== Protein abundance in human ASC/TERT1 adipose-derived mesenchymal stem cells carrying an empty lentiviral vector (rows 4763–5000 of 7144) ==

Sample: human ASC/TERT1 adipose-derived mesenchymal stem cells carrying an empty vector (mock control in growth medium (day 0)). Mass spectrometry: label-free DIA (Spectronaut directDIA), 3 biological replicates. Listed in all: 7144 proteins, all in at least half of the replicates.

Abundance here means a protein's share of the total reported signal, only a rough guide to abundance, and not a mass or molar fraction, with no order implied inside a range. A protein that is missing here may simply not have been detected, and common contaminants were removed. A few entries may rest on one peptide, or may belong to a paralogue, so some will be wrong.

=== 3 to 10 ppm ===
Alpha-2-macroglobulin-like protein 1 (A2ML1) [A8K2U0]; ATP-binding cassette sub-family C member 4 (ABCC4) [O15439]; Acyl-CoA-binding domain-containing protein 6 (ACBD6) [Q9BR61]; Disintegrin and metalloproteinase domain-containing protein 10 (ADAM10) [O14672]; Ferroptosis suppressor protein 1 (AIFM2) [Q9BRQ8]; Chitobiosyldiphosphodolichol beta-mannosyltransferase (ALG1) [Q9BT22]; Dol-P-Man:Man(5)GlcNAc(2)-PP-Dol alpha-1,3-mannosyltransferase (ALG3) [Q92685]; Alpha-ketoglutarate-dependent dioxygenase alkB homolog 3 (ALKBH3) [Q96Q83]; Muellerian-inhibiting factor (AMH) [P03971]; Amphiphysin (AMPH) [P49418]; Ankyrin repeat and EF-hand domain-containing protein 1 (ANKEF1) [Q9NU02]; Ankyrin repeat and LEM domain-containing protein 2 (ANKLE2) [Q86XL3]; tRNA endonuclease ANKZF1 (ANKZF1) [Q9H8Y5]; Amyloid beta precursor protein binding family B member 1 (APBB1) [O00213]; RNA helicase aquarius (AQR) [O60306]; Brefeldin A-inhibited guanine nucleotide-exchange protein 2 (ARFGEF2) [Q9Y6D5]; ADP-ribosylation factor-related protein 1 (ARFRP1) [Q13795]; Rho GTPase-activating protein 21 (ARHGAP21) [Q5T5U3]; AT-rich interactive domain-containing protein 1A (ARID1A) [O14497]; AT-rich interactive domain-containing protein 5B (ARID5B) [Q14865]; Aryl hydrocarbon receptor nuclear translocator (ARNT) [P27540]; Activating signal cointegrator 1 complex subunit 1 (ASCC1) [Q8N9N2]; ATPase family AAA domain-containing protein 3B (ATAD3B) [Q5T9A4]; Attractin (ATRN) [O75882].
Methylglutaconyl-CoA hydratase, mitochondrial (AUH) [Q13825]; BBSome complex member BBS2 (BBS2) [Q9BXC9]; BBSome complex member BBS7 (BBS7) [Q8IWZ6]; Branched-chain-amino-acid aminotransferase, mitochondrial (BCAT2) [O15382]; BCL-6 corepressor (BCOR) [Q6W2J9]; Bridging integrator 3 (BIN3) [Q9NQY0]; Integrator complex assembly factor BRAT1 (BRAT1) [Q6PJG6]; 18S rRNA (guanine-N(7))-methyltransferase (BUD23) [O43709]; Ashwin (C2orf49) [Q9BVC5]; UPF0415 protein C7orf25 (C7orf25) [Q9BPX7]; Caspase-8 (CASP8) [Q14790]; Coiled-coil and C2 domain-containing protein 1B (CC2D1B) [Q5T0F9]; Cyclin-Y (CCNY) [Q8ND76]; Vacuolar fusion protein CCZ1 homolog B (CCZ1B/CCZ1) [P86790]; CD320 antigen (CD320) [Q9NPF0]; Cyclin-dependent kinase inhibitor 1B (CDKN1B) [P46527]; Centromere protein V (CENPV) [Q7Z7K6]; Carbohydrate sulfotransferase 14 (CHST14) [Q8NCH0]; Creatine kinase B-type (CKB) [P12277]; Clathrin heavy chain 2 (CLTCL1) [P53675]; Clustered mitochondria protein homolog (CLUH) [O75153]; CCR4-NOT transcription complex subunit 11 (CNOT11) [Q9UKZ1]; Atypical kinase COQ8A, mitochondrial (COQ8A) [Q8NI60]; Coronin-1A (CORO1A) [P31146].
Cytochrome c oxidase assembly protein COX19 (COX19) [Q49B96]; CREB-regulated transcription coactivator 3 (CRTC3) [Q6UUV7]; Casein kinase I isoform epsilon (CSNK1E) [P49674]; CTD small phosphatase-like protein 2 (CTDSPL2) [Q05D32]; Copper homeostasis protein cutC homolog (CUTC) [Q9NTM9]; Cytoglobin (CYGB) [Q8WWM9]; Ubiquitin carboxyl-terminal hydrolase CYLD (CYLD) [Q9NQC7]; Doublecortin domain-containing protein 1 (DCDC1) [M0R2J8]; Probable ATP-dependent RNA helicase DDX52 (DDX52) [Q9Y2R4]; Deoxyribose-phosphate aldolase (DERA) [Q9Y315]; Desumoylating isopeptidase 1 (DESI1) [Q6ICB0]; Diacylglycerol kinase alpha (DGKA) [P23743]; 2-oxoadipate dehydrogenase complex component E1 (DHTKD1) [Q96HY7]; Transcription factor COE3 (EBF3) [Q9H4W6]; 3-beta-hydroxysteroid-Delta(8),Delta(7)-isomerase (EBP) [Q15125]; Epithelial cell-transforming sequence 2 oncogene-like (ECT2L) [Q008S8]; Eukaryotic elongation factor 2 kinase (EEF2K) [O00418]; Embigin (EMB) [Q6PCB8]; ER membrane protein complex subunit 9 (EMC9) [Q9Y3B6]; Mammalian ependymin-related protein 1 (EPDR1) [Q9UM22]; ESF1 homolog (ESF1) [Q9H501]; 40-kDa huntingtin-associated protein (F8A1) [P23610]; Fibulin-5 (FBLN5) [Q9UBX5]; F-box/LRR-repeat protein 15 (FBXL15) [Q9H469].
F-BAR and double SH3 domains protein 2 (FCHSD2) [O94868]; FAD-dependent oxidoreductase domain-containing protein 1 (FOXRED1) [Q96CU9]; Extracellular matrix organizing protein FRAS1 (FRAS1) [Q86XX4]; FERM domain-containing protein 8 (FRMD8) [Q9BZ67]; UAP56-interacting factor (FYTTD1) [Q96QD9]; Frizzled-7 (FZD7) [O75084]; Glucose-6-phosphatase 3 (G6PC3) [Q9BUM1]; Polypeptide N-acetylgalactosaminyltransferase 10 (GALNT10) [Q86SR1]; N-acetylgalactosaminyltransferase 7 (GALNT7) [Q86SF2]; Ribosome-releasing factor 2, mitochondrial (GFM2) [Q969S9]; Protein GOLM2 (GOLM2) [Q6P4E1]; General transcription factor IIH subunit 2 (GTF2H2) [Q13888]; Putative GTP-binding protein 6 (GTPBP6) [O43824]; Glycophorin-C (GYPC) [P04921]; Histone H1.3 (H1-3) [P16402]; High mobility group nucleosome-binding domain-containing protein 4 (HMGN4) [O00479]; Homeobox protein Hox-C10 (HOXC10) [Q9NYD6]; Homeobox protein Hox-C8 (HOXC8) [P31273]; Huntingtin (HTT) [P42858]; Iron-sulfur cluster assembly factor IBA57, mitochondrial (IBA57) [Q5T440]; Immediate early response 3-interacting protein 1 (IER3IP1) [Q9Y5U9]; Insulin-like growth factor 1 receptor (IGF1R) [P08069]; Interleukin-6 receptor subunit beta (IL6ST) [P40189]; Phosphatidylinositide phosphatase SAC2 (INPP5F) [Q9Y2H2].
Integrator complex subunit 3 (INTS3) [Q68E01]; Katanin p60 ATPase-containing subunit A1 (KATNA1) [O75449]; Voltage-gated potassium channel subunit beta-2 (KCNAB2) [Q13303]; Kelch-like ECH-associated protein 1 (KEAP1) [Q14145]; Dyslexia-associated protein KIAA0319-like protein (KIAA0319L) [Q8IZA0]; Uncharacterized protein KIAA1143 (KIAA1143) [Q96AT1]; La-related protein 6 (LARP6) [Q9BRS8]; DNA ligase 1 (LIG1) [P18858]; Low-density lipoprotein receptor-related protein 1B (LRP1B) [Q9NZR2]; Leucine-rich repeat-containing protein 41 (LRRC41) [Q15345]; Dual specificity mitogen-activated protein kinase kinase 5 (MAP2K5) [Q13163]; MAP/microtubule affinity-regulating kinase 3 (MARK3) [P27448]; Male-enhanced antigen 1 (MEA1) [Q16626]; MTOR-associated protein MEAK7 (MEAK7) [Q6P9B6]; Mediator of RNA polymerase II transcription subunit 1 (MED1) [Q15648]; Mediator of RNA polymerase II transcription subunit 17 (MED17) [Q9NVC6]; Mediator of RNA polymerase II transcription subunit 4 (MED4) [Q9NPJ6]; tRNA (guanine-N(7)-)-methyltransferase (METTL1) [Q9UBP6]; Proliferation marker protein Ki-67 (MKI67) [P46013]; Adenylyltransferase and sulfurtransferase MOCS3 (MOCS3) [O95396]; U3 small nucleolar ribonucleoprotein protein MPP10 (MPHOSPH10) [O00566]; M-phase phosphoprotein 6 (MPHOSPH6) [Q99547]; Large ribosomal subunit protein mL54 (MRPL54) [Q6P161]; Metaxin-3 (MTX3) [Q5HYI7].
N-alpha-acetyltransferase 35, NatC auxiliary subunit (NAA35) [Q5VZE5]; ATP-dependent (S)-NAD(P)H-hydrate dehydratase (NAXD) [Q8IW45]; Cytoplasmic protein NCK2 (NCK2) [O43639]; Neuronal calcium sensor 1 (NCS1) [P62166]; Nucleoporin NDC1 (NDC1) [Q9BTX1]; NADH dehydrogenase [ubiquinone] 1 beta subcomplex subunit 8, mitochondrial (NDUFB8) [O95169]; Serine/threonine-protein kinase Nek1 (NEK1) [Q96PY6]; Serine/threonine-protein kinase Nek6 (NEK6) [Q9HC98]; Neurofibromin (NF1) [P21359]; NF-kappa-B inhibitor epsilon (NFKBIE) [O00221]; Nischarin (NISCH) [Q9Y2I1]; Putative nucleoside diphosphate kinase (NME2P1) [O60361]; Nucleoside diphosphate kinase 6 (NME6) [O75414]; Nitric oxide-associated protein 1 (NOA1) [Q8NC60]; BOS complex subunit NOMO1 (NOMO1) [Q15155]; Ribosome biogenesis protein NOP53 (NOP53) [Q9NZM5]; Nucleolar protein 9 (NOP9) [Q86U38]; Atrial natriuretic peptide receptor 2 (NPR2) [P20594]; Oxysterol-binding protein-related protein 11 (OSBPL11) [Q9BXB4]; Programmed cell death protein 2-like (PDCD2L) [Q9BRP1]; Sesquipedalian-2 (PHETA2) [Q6ICB4]; Piezo-type mechanosensitive ion channel component 1 (PIEZO1) [Q92508]; Phosphoinositide 3-kinase regulatory subunit 4 (PIK3R4) [Q99570]; Inactive phospholipase C-like protein 2 (PLCL2) [Q9UPR0].
Pleckstrin homology domain-containing family F member 1 (PLEKHF1) [Q96S99]; Plexin-A3 (PLXNA3) [P51805]; DNA polymerase delta subunit 4 (POLD4) [Q9HCU8]; DNA-directed RNA polymerase I subunit RPA1 (POLR1A) [O95602]; DNA-directed RNA polymerases I, II, and III subunit RPABC3 (POLR2H) [P52434]; DNA-directed RNA polymerase III subunit RPC1 (POLR3A) [O14802]; DNA-directed RNA polymerase III subunit RPC4 (POLR3D) [P05423]; Proteasome maturation protein (POMP) [Q9Y244]; Ribonuclease P protein subunit p20 (POP7) [O75817]; Periplakin (PPL) [O60437]; PSME3-interacting protein (PSME3IP1) [Q9GZU8]; Prostaglandin E synthase 2 (PTGES2) [Q9H7Z7]; Pituitary tumor-transforming gene 1 protein-interacting protein (PTTG1IP) [P53801]; Ras-related protein Rab-24 (RAB24) [Q969Q5]; Ras-related protein Rab-31 (RAB31) [Q13636]; Ran-binding protein 6 (RANBP6) [O60518]; Ras-related protein Rap-2c (RAP2C) [Q9Y3L5]; Rap guanine nucleotide exchange factor 2 (RAPGEF2) [Q9Y4G8]; Rap guanine nucleotide exchange factor 6 (RAPGEF6) [Q8TEU7]; Retinal homeobox protein Rx (RAX) [Q9Y2V3]; RNA-binding protein 33 (RBM33) [Q96EV2]; Receptor expression-enhancing protein 6 (REEP6) [Q96HR9]; RalBP1-associated Eps domain-containing protein 2 (REPS2) [Q8NFH8]; Ral guanine nucleotide dissociation stimulator-like 2 (RGL2) [O15211].
Regulator of G-protein signaling 19 (RGS19) [P49795]; Inactive rhomboid protein 1 (RHBDF1) [Q96CC6]; E3 ubiquitin-protein ligase RNF26 (RNF26) [Q9BY78]; Ribosome production factor 1 (RPF1) [Q9H9Y2]; Active regulator of SIRT1 (RPS19BP1) [Q86WX3]; GTP-binding protein RAD (RRAD) [P55042]; RING finger and SPRY domain-containing protein 1 (RSPRY1) [Q96DX4]; Sterile alpha motif domain-containing protein 1 (SAMD1) [Q6SPF0]; Histone deacetylase complex subunit SAP130 (SAP130) [Q9H0E3]; Protein salvador homolog 1 (SAV1) [Q9H4B6]; Protein strawberry notch homolog 1 (SBNO1) [A3KN83]; Secernin-3 (SCRN3) [Q0VDG4]; Epimerase family protein SDR39U1 (SDR39U1) [Q9NRG7]; SEC14 domain and spectrin repeat-containing protein 1 (SESTD1) [Q86VW0]; SH3 domain-binding protein 4 (SH3BP4) [Q9P0V3]; Serine/threonine-protein kinase SIK2 (SIK2) [Q9H0K1]; NAD-dependent protein deacetylase sirtuin-2 (SIRT2) [Q8IXJ6]; Zinc transporter 7 (SLC30A7) [Q8NEW0]; Proton-coupled zinc antiporter SLC30A9, mitochondrial (SLC30A9) [Q6PML9]; Solute carrier family 52, riboflavin transporter, member 2 (SLC52A2) [Q9HAB3]; Serine/threonine-protein kinase SMG1 (SMG1) [Q96Q15]; Small integral membrane protein 12 (SMIM12) [Q96EX1]; Beta-1-syntrophin (SNTB1) [Q13884]; Mitochondrial inner membrane m-AAA protease component paraplegin (SPG7) [Q9UQ90].
Signal peptide peptidase-like 2B (SPPL2B) [Q8TCT7]; Serine palmitoyltransferase 2 (SPTLC2) [O15270]; Cohesin subunit SA-1 (STAG1) [Q8WVM7]; STARD3 N-terminal-like protein (STARD3NL) [O95772]; StAR-related lipid transfer protein 5 (STARD5) [Q9NSY2]; Suppressor of fused homolog (SUFU) [Q9UMX1]; Sushi domain-containing protein 2 (SUSD2) [Q9UGT4]; Rho GTPase-activating protein SYDE1 (SYDE1) [Q6ZW31]; Tubulin-specific chaperone cofactor E-like protein (TBCEL) [Q5QJ74]; Tyrosyl-DNA phosphodiesterase 2 (TDP2) [O95551]; Teneurin-3 (TENM3) [Q9P273]; Terminal nucleotidyltransferase 5A (TENT5A) [Q96IP4]; Telomerase protein component 1 (TEP1) [Q99973]; Testis-expressed protein 15 (TEX15) [Q9BXT5]; 52 kDa repressor of the inhibitor of the protein kinase (THAP12) [O43422]; Acyl-coenzyme A thioesterase THEM4 (THEM4) [Q5T1C6]; Protein THEM6 (THEM6) [Q8WUY1]; TLE family member 5 (TLE5) [Q08117]; Translation machinery-associated protein 16 (TMA16) [Q96EY4]; Tropomodulin-2 (TMOD2) [Q9NZR1]; Thiol S-methyltransferase TMT1B (TMT1B) [Q6UX53]; Trafficking protein particle complex subunit 8 (TRAPPC8) [Q9Y2L5]; TP53-regulated inhibitor of apoptosis 1 (TRIAP1) [O43715]; Tripartite motif-containing protein 26 (TRIM26) [Q12899].
tRNA (guanine(10)-N(2))-methyltransferase TRMT11 (TRMT11) [Q7Z4G4]; tRNA (guanine(37)-N(1))-methyltransferase (TRMT5) [Q32P41]; Hamartin (TSC1) [Q92574]; Tetratricopeptide repeat protein 5 (TTC5) [Q8N0Z6]; Protein tweety homolog 3 (TTYH3) [Q9C0H2]; Thioredoxin reductase 3 (TXNRD3) [Q86VQ6]; Ubiquitin-conjugating enzyme E2 D2 (UBE2D2) [P62837]; Ubiquitin-protein ligase E3B (UBE3B) [Q7Z3V4]; Uronyl 2-sulfotransferase (UST) [Q9Y2C2]; Probable U3 small nucleolar RNA-associated protein 11 (UTP11) [Q9Y3A2]; Valine--tRNA ligase, mitochondrial (VARS2) [Q5ST30]; Transcription cofactor vestigial-like protein 3 (VGLL3) [A8MV65]; Visinin-like protein 1 (VSNL1) [P62760]; WD repeat-containing protein 19 (WDR19) [Q8NEZ3]; WD repeat-containing protein 54 (WDR54) [Q9H977]; DNA repair protein complementing XP-A cells (XPA) [P23025]; Xaa-Pro aminopeptidase 3 (XPNPEP3) [Q9NQH7]; Xyloside xylosyltransferase 1 (XXYLT1) [Q8NBI6]; Splicing factor YJU2 (YJU2) [Q9BW85]; mRNA decay activator protein ZFP36L1 (ZFP36L1) [Q07352]; CAAX prenyl protease 1 homolog (ZMPSTE24) [O75844]; Zinc finger protein 280C (ZNF280C) [Q8ND82].